== Caenorhabditis elegans CELE_F54D5.4 (DUF19 domain-containing protein) [Q20770] ==

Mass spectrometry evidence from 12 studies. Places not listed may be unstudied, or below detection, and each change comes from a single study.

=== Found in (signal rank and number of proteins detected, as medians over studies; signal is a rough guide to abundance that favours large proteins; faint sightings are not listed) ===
- whole body; no. 1700 of 5100 (4 studies, 310 to 2900)
- adult worm; no. 1400 of 2100 (1 study)
- whole animal; no. 2100 of 4300 (3 studies, 1400 to 2700)
- whole organism; no. 2400 of 4100 (2 studies, 2100 to 2700)
- young adult; no. 3100 of 4900 (1 study)

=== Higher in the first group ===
- single whole adult Caenorhabditis elegans worms; adult day 5 vs adult day 1: 2.7-fold (n=11)
- whole L1 larvae of Caenorhabditis elegans (wild type N2); UV-B (60 mJ/cm2, 6 h) vs mock treatment: 6.5-fold (n=5)
- whole L1 larvae of Caenorhabditis elegans lin-52(n771) mutants; UV-B (60 mJ/cm2, 6 h) vs mock treatment: 4.1-fold (n=5)
- whole adult C. elegans worms; day 5 vs day 1 of adulthood, wild type: 2-fold (n=4)

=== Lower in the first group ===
- single whole adult Caenorhabditis elegans worms; adult day 10 vs adult day 5: 1.8-fold (n=10)
- whole adult C. elegans worms; day 15 vs day 1 of adulthood, wild type: 1.6-fold (n=4)
- whole adult Caenorhabditis elegans worms fed E. coli HT115; adult day 12 vs adult day 2, both control RNAi: 4.2-fold (n=5)